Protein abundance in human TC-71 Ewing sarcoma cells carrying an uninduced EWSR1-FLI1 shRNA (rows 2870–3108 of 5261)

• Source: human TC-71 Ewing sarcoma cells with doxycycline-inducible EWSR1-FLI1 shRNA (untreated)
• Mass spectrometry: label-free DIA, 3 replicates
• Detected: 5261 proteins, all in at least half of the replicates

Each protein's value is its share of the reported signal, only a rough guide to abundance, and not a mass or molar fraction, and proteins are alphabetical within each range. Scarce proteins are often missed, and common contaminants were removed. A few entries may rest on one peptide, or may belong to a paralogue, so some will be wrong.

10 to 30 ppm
• AARS2 – Alanine--tRNA ligase, mitochondrial [Q5JTZ9]
• ABCD1 – ATP-binding cassette sub-family D member 1 [P33897]
• ABRAXAS2 – BRISC complex subunit Abraxas 2 [Q15018]
• ACTN2 – Alpha-actinin-2 [P35609]
• AGTRAP – Type-1 angiotensin II receptor-associated protein [Q6RW13]
• ALDH4A1 – Delta-1-pyrroline-5-carboxylate dehydrogenase, mitochondrial [P30038]
• ALPL – Alkaline phosphatase, tissue-nonspecific isozyme [P05186]
• ANAPC4 – Anaphase-promoting complex subunit 4 [Q9UJX5]
• ANK3 – Ankyrin-3 [Q12955]
• ANKRD11 – Ankyrin repeat domain-containing protein 11 [Q6UB99]
• ANKS1A – Ankyrin repeat and SAM domain-containing protein 1A [Q92625]
• ANXA4 – Annexin A4 [P09525]
• AP4B1 – AP-4 complex subunit beta-1 [Q9Y6B7]
• APOO – MICOS complex subunit MIC26 [Q9BUR5]
• APPL1 – DCC-interacting protein 13-alpha [Q9UKG1]
• ARFGEF2 – Brefeldin A-inhibited guanine nucleotide-exchange protein 2 [Q9Y6D5]
• ARGLU1 – Arginine and glutamate-rich protein 1 [Q9NWB6]
• ARID1B – AT-rich interactive domain-containing protein 1B [Q8NFD5]
• ARL6IP1 – ADP-ribosylation factor-like protein 6-interacting protein 1 [Q15041]
• ARMC10 – Armadillo repeat-containing protein 10 [Q8N2F6]
• ARMC6 – Armadillo repeat-containing protein 6 [Q6NXE6]
• ATG5 – Autophagy protein 5 [Q9H1Y0]
• ATP2B1 – Plasma membrane calcium-transporting ATPase 1 [P20020]
• ATP6AP1 – V-type proton ATPase subunit S1 [Q15904]
• ATP6V0A1 – V-type proton ATPase 116 kDa subunit a 1 [Q93050]
• BABAM1 – BRISC and BRCA1-A complex member 1 [Q9NWV8]
• BCKDHB – 2-oxoisovalerate dehydrogenase subunit beta, mitochondrial [P21953]
• BDH1 – D-beta-hydroxybutyrate dehydrogenase, mitochondrial [Q02338]
• BRD4 – Bromodomain-containing protein 4 [O60885]
• BTAF1 – TATA-binding protein-associated factor 172 [O14981]
• CASP3 – Caspase-3 [P42574]
• CCDC137 – Coiled-coil domain-containing protein 137 [Q6PK04]
• CCND1 – G1/S-specific cyclin-D1 [P24385]
• CD248 – Endosialin [Q9HCU0]
• CEP170 – Centrosomal protein of 170 kDa [Q5SW79]
• CERS2 – Ceramide synthase 2 [Q96G23]
• CFDP1 – Craniofacial development protein 1 [Q9UEE9]
• CGNL1 – Cingulin-like protein 1 [Q0VF96]
• CHAF1B – Chromatin assembly factor 1 subunit B [Q13112]
• CHD1L – Chromodomain-helicase-DNA-binding protein 1-like [Q86WJ1]
• CLCN3 – H(+)/Cl(-) exchange transporter 3 [P51790]
• CLPTM1L – Lipid scramblase CLPTM1L [Q96KA5]
• CLYBL – Citramalyl-CoA lyase, mitochondrial [Q8N0X4]
• CMAS – N-acylneuraminate cytidylyltransferase [Q8NFW8]
• CNOT10 – CCR4-NOT transcription complex subunit 10 [Q9H9A5]
• CNOT11 – CCR4-NOT transcription complex subunit 11 [Q9UKZ1]
• CNOT9 – CCR4-NOT transcription complex subunit 9 [Q92600]
• COQ6 – Ubiquinone biosynthesis monooxygenase COQ6, mitochondrial [Q9Y2Z9]
• CPD – Carboxypeptidase D [O75976]
• CRACD – Capping protein-inhibiting regulator of actin dynamics [Q6ZU35]
• CTSA – Lysosomal protective protein [P10619]
• CUL7 – Cullin-7 [Q14999]
• CWC22 – Pre-mRNA-splicing factor CWC22 homolog [Q9HCG8]
• CYB5A – Cytochrome b5 [P00167]
• DCLK1 – Serine/threonine-protein kinase DCLK1 [O15075]
• DDX28 – Probable ATP-dependent RNA helicase DDX28 [Q9NUL7]
• DERL2 – Derlin-2 [Q9GZP9]
• DLGAP5 – Disks large-associated protein 5 [Q15398]
• DNAAF10 – Dynein axonemal assembly factor 10 [Q96MX6]
• DPP7 – Dipeptidyl peptidase 2 [Q9UHL4]
• ECD – Protein ecdysoneless homolog [O95905]
• ECI2 – Enoyl-CoA delta isomerase 2 [O75521]
• EFHD2 – EF-hand domain-containing protein D2 [Q96C19]
• ELOA – Elongin-A [Q14241]
• EPM2AIP1 – EPM2A-interacting protein 1 [Q7L775]
• ERBIN – Erbin [Q96RT1]
• ERCC2 – General transcription and DNA repair factor IIH helicase subunit XPD [P18074]
• ESYT2 – Extended synaptotagmin-2 [A0FGR8]
• EYA3 – Protein phosphatase EYA3 [Q99504]
• FAM20B – Glycosaminoglycan xylosylkinase [O75063]
• FAM210B – Protein FAM210B, mitochondrial [Q96KR6]
• FAM50A – Protein FAM50A [Q14320]
• FAR1 – Fatty acyl-CoA reductase 1 [Q8WVX9]
• FASTKD5 – FAST kinase domain-containing protein 5, mitochondrial [Q7L8L6]
• FBXL18 – F-box/LRR-repeat protein 18 [Q96ME1]
• FRYL – Protein furry homolog-like [O94915]
• GADD45GIP1 – Large ribosomal subunit protein mL64 [Q8TAE8]
• GAP43 – Neuromodulin [P17677]
• GCLM – Glutamate--cysteine ligase regulatory subunit [P48507]
• GDPD5 – Glycerophosphodiester phosphodiesterase domain-containing protein 5 [Q8WTR4]
• GGA2 – ADP-ribosylation factor-binding protein GGA2 [Q9UJY4]
• GGCX – Vitamin K-dependent gamma-carboxylase [P38435]
• GLA – Alpha-galactosidase A [P06280]
• GMIP – GEM-interacting protein [Q9P107]
• GMPPA – Mannose-1-phosphate guanylyltransferase regulatory subunit alpha [Q96IJ6]
• GNAI1 – Guanine nucleotide-binding protein G(i) subunit alpha-1 [P63096]
• GNAQ – Guanine nucleotide-binding protein G(q) subunit alpha [P50148]
• GNB4 – Guanine nucleotide-binding protein subunit beta-4 [Q9HAV0]
• GRB2 – Growth factor receptor-bound protein 2 [P62993]
• GRK2 – Beta-adrenergic receptor kinase 1 [P25098]
• GTF2E1 – General transcription factor IIE subunit 1 [P29083]
• H3-4 – Histone H3.1t [Q16695]
• HARS2 – Histidine--tRNA ligase, mitochondrial [P49590]
• HERC2 – E3 ubiquitin-protein ligase HERC2 [O95714]
• HGH1 – Protein HGH1 homolog [Q9BTY7]
• HINT1 – Adenosine 5'-monophosphoramidase HINT1 [P49773]
• HSDL1 – Inactive hydroxysteroid dehydrogenase-like protein 1 [Q3SXM5]
• HSP90AA5P – Putative heat shock protein HSP 90-alpha A5 [Q58FG0]
• HSPA6 – Heat shock 70 kDa protein 6 [P17066]
• IBA57 – Iron-sulfur cluster assembly factor IBA57, mitochondrial [Q5T440]
• IL1RAP – Interleukin-1 receptor accessory protein [Q9NPH3]
• INPP4A – Inositol polyphosphate-4-phosphatase type I A [Q96PE3]
• INPPL1 – Phosphatidylinositol 3,4,5-trisphosphate 5-phosphatase 2 [O15357]
• IPO8 – Importin-8 [O15397]
• IRF2BP1 – Interferon regulatory factor 2-binding protein 1 [Q8IU81]
• IRGQ – Immunity-related GTPase family Q protein [Q8WZA9]
• ITGA5 – Integrin alpha-5 [P08648]
• ITGB5 – Integrin beta-5 [P18084]
• ITM2C – Integral membrane protein 2C [Q9NQX7]
• KCNB1 – Potassium voltage-gated channel subfamily B member 1 [Q14721]
• KIF14 – Kinesin-like protein KIF14 [Q15058]
• KLC2 – Kinesin light chain 2 [Q9H0B6]
• L3MBTL3 – Lethal(3)malignant brain tumor-like protein 3 [Q96JM7]
• LCLAT1 – Lysocardiolipin acyltransferase 1 [Q6UWP7]
• LCMT1 – Leucine carboxyl methyltransferase 1 [Q9UIC8]
• LIG3 – DNA ligase 3 [P49916]
• LMAN2L – VIP36-like protein [Q9H0V9]
• LRRC41 – Leucine-rich repeat-containing protein 41 [Q15345]
• LRRC8C – Volume-regulated anion channel subunit LRRC8C [Q8TDW0]
• MAD1L1 – Mitotic spindle assembly checkpoint protein MAD1 [Q9Y6D9]
• MAP2K6 – Dual specificity mitogen-activated protein kinase kinase 6 [P52564]
• MARK2 – Serine/threonine-protein kinase MARK2 [Q7KZI7]
• MBOAT7 – Membrane-bound acylglycerophosphatidylinositol O-acyltransferase MBOAT7 [Q96N66]
• METTL16 – RNA N(6)-adenosine-methyltransferase METTL16 [Q86W50]
• MFAP1 – Microfibrillar-associated protein 1 [P55081]
• MFN2 – Mitofusin-2 [O95140]
• MIPEP – Mitochondrial intermediate peptidase [Q99797]
• MRM3 – rRNA methyltransferase 3, mitochondrial [Q9HC36]
• MRPL28 – Large ribosomal subunit protein bL28m [Q13084]
• MRPL41 – Large ribosomal subunit protein mL41 [Q8IXM3]
• MRPL47 – Large ribosomal subunit protein uL29m [Q9HD33]
• MRPS14 – Small ribosomal subunit protein uS14m [O60783]
• MSTO1 – Protein misato homolog 1 [Q9BUK6]
• MT-ND1 – NADH-ubiquinone oxidoreductase chain 1 [P03886]
• MT-ND5 – NADH-ubiquinone oxidoreductase chain 5 [P03915]
• MTPAP – Poly(A) RNA polymerase, mitochondrial [Q9NVV4]
• MTPN – Myotrophin [P58546]
• MXRA7 – Matrix-remodeling-associated protein 7 [P84157]
• NAGK – N-acetyl-D-glucosamine kinase [Q9UJ70]
• NAPG – Gamma-soluble NSF attachment protein [Q99747]
• NCAPG2 – Condensin-2 complex subunit G2 [Q86XI2]
• NDUFA3 – NADH dehydrogenase [ubiquinone] 1 alpha subcomplex subunit 3 [O95167]
• NDUFAB1 – Acyl carrier protein, mitochondrial [O14561]
• NDUFB3 – NADH dehydrogenase [ubiquinone] 1 beta subcomplex subunit 3 [O43676]
• NEU2 – Sialidase-2 [Q9Y3R4]
• NT5C2 – Cytosolic purine 5'-nucleotidase [P49902]
• NT5E – 5'-nucleotidase [P21589]
• NTPCR – Cancer-related nucleoside-triphosphatase [Q9BSD7]
• NUTF2 – Nuclear transport factor 2 [P61970]
• PAIP2 – Polyadenylate-binding protein-interacting protein 2 [Q9BPZ3]
• PAXBP1 – PAX3- and PAX7-binding protein 1 [Q9Y5B6]
• PCNP – PEST proteolytic signal-containing nuclear protein [Q8WW12]
• PDCL – Phosducin-like protein [Q13371]
• PHF3 – PHD finger protein 3 [Q92576]
• PICALM – Phosphatidylinositol-binding clathrin assembly protein [Q13492]
• PIGU – GPI-anchor transamidase component PIGU [Q9H490]
• PIR – Pirin [O00625]
• PIWIL1 – Piwi-like protein 1 [Q96J94]
• PLTP – Phospholipid transfer protein [P55058]
• PNPO – Pyridoxine-5'-phosphate oxidase [Q9NVS9]
• POGLUT2 – Protein O-glucosyltransferase 2 [Q6UW63]
• POLG2 – DNA polymerase subunit gamma-2 [Q9UHN1]
• POLR1F – DNA-directed RNA polymerase I subunit RPA43 [Q3B726]
• POLR2G – DNA-directed RNA polymerase II subunit RPB7 [P62487]
• POLR3B – DNA-directed RNA polymerase III subunit RPC2 [Q9NW08]
• PPFIA1 – Liprin-alpha-1 [Q13136]
• PPP2R5E – Serine/threonine-protein phosphatase 2A 56 kDa regulatory subunit epsilon isoform [Q16537]
• PREPL – Prolyl endopeptidase-like [Q4J6C6]
• PRKAR2B – cAMP-dependent protein kinase type II-beta regulatory subunit [P31323]
• PRPF38A – Pre-mRNA-splicing factor 38A [Q8NAV1]
• PRRC1 – Protein PRRC1 [Q96M27]
• PRX – Periaxin [Q9BXM0]
• PTK2 – Focal adhesion kinase 1 [Q05397]
• RABGGTA – Geranylgeranyl transferase type-2 subunit alpha [Q92696]
• RAP1B – Ras-related protein Rap-1b [P61224]
• RASSF5 – Ras association domain-containing protein 5 [Q8WWW0]
• RBM19 – Probable RNA-binding protein 19 [Q9Y4C8]
• REXO4 – RNA exonuclease 4 [Q9GZR2]
• RING1 – E3 ubiquitin-protein ligase RING1 [Q06587]
• RIOX2 – Ribosomal oxygenase 2 [Q8IUF8]
• RPP38 – Ribonuclease P protein subunit p38 [P78345]
• RRP7A – Ribosomal RNA-processing protein 7 homolog A [Q9Y3A4]
• RSL24D1 – Probable ribosome biogenesis protein RLP24 [Q9UHA3]
• RSRC2 – Arginine/serine-rich coiled-coil protein 2 [Q7L4I2]
• RUFY1 – RUN and FYVE domain-containing protein 1 [Q96T51]
• SCN7A – Sodium channel protein type 7 subunit alpha [Q01118]
• SEMA3B – Semaphorin-3B [Q13214]
• SENP3 – Sentrin-specific protease 3 [Q9H4L4]
• SLC1A4 – Neutral amino acid transporter A [P43007]
• SLC1A5 – Neutral amino acid transporter B(0) [Q15758]
• SLC2A1 – Solute carrier family 2, facilitated glucose transporter member 1 [P11166]
• SLC35B2 – Adenosine 3'-phospho 5'-phosphosulfate transporter 1 [Q8TB61]
• SLFN5 – Schlafen family member 5 [Q08AF3]
• SMPD4 – Sphingomyelin phosphodiesterase 4 [Q9NXE4]
• SNX3 – Sorting nexin-3 [O60493]
• SQSTM1 – Sequestosome-1 [Q13501]
• SRBD1 – S1 RNA-binding domain-containing protein 1 [Q8N5C6]
• STK24 – Serine/threonine-protein kinase 24 [Q9Y6E0]
• STRN4 – Striatin-4 [Q9NRL3]
• STUB1 – E3 ubiquitin-protein ligase CHIP [Q9UNE7]
• SUMO1 – Small ubiquitin-related modifier 1 [P63165]
• SUN1 – SUN domain-containing protein 1 [O94901]
• SYAP1 – Synapse-associated protein 1 [Q96A49]
• SYNJ2 – Synaptojanin-2 [O15056]
• TBC1D5 – TBC1 domain family member 5 [Q92609]
• TCAF1 – TRPM8 channel-associated factor 1 [Q9Y4C2]
• TCF20 – Transcription factor 20 [Q9UGU0]
• TERF2IP – Telomeric repeat-binding factor 2-interacting protein 1 [Q9NYB0]
• THNSL1 – Threonine synthase-like 1 [Q8IYQ7]
• THOC3 – THO complex subunit 3 [Q96J01]
• TIMM21 – Mitochondrial import inner membrane translocase subunit Tim21 [Q9BVV7]
• TMEM214 – Transmembrane protein 214 [Q6NUQ4]
• TMEM70 – Transmembrane protein 70, mitochondrial [Q9BUB7]
• TMEM87A – Transmembrane protein 87A [Q8NBN3]
• TMEM97 – Sigma intracellular receptor 2 [Q5BJF2]
• TMUB1 – Transmembrane and ubiquitin-like domain-containing protein 1 [Q9BVT8]
• TNPO2 – Transportin-2 [O14787]
• TOMM7 – Mitochondrial import receptor subunit TOM7 homolog [Q9P0U1]
• TOR1AIP2 – Torsin-1A-interacting protein 2 [Q8NFQ8]
• TRAPPC13 – Trafficking protein particle complex subunit 13 [A5PLN9]
• TSEN15 – tRNA-splicing endonuclease subunit Sen15 [Q8WW01]
• TSPO – Translocator protein [P30536]
• TTC1 – Tetratricopeptide repeat protein 1 [Q99614]
• TXNDC12 – Thioredoxin domain-containing protein 12 [O95881]
• UBE2R2 – Ubiquitin-conjugating enzyme E2 R2 [Q712K3]
• UBR7 – Putative E3 ubiquitin-protein ligase UBR7 [Q8N806]
• UCK2 – Uridine-cytidine kinase 2 [Q9BZX2]
• UFSP2 – Ufm1-specific protease 2 [Q9NUQ7]
• UPF3B – Regulator of nonsense transcripts 3B [Q9BZI7]
• USP19 – Ubiquitin carboxyl-terminal hydrolase 19 [O94966]
• USP36 – Ubiquitin carboxyl-terminal hydrolase 36 [Q9P275]
• USP48 – Ubiquitin carboxyl-terminal hydrolase 48 [Q86UV5]
• UTP25 – U3 small nucleolar RNA-associated protein 25 homolog [Q68CQ4]
• VHL – von Hippel-Lindau disease tumor suppressor [P40337]
• VMP1 – Vacuole membrane protein 1 [Q96GC9]
• VPS45 – Vacuolar protein sorting-associated protein 45 [Q9NRW7]
• WDR11 – WD repeat-containing protein 11 [Q9BZH6]
• ZFP91 – E3 ubiquitin-protein ligase ZFP91 [Q96JP5]
• ZNF428 – Zinc finger protein 428 [Q96B54]